## Glycocholic acid glucuronide

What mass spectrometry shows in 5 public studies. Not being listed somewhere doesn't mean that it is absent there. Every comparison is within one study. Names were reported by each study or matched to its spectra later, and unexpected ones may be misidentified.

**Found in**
* blood plasma (Homo sapiens) — 2 studies
* urine (Homo sapiens) — 2 studies
* feces (microbial community with Homo sapiens) — 1 study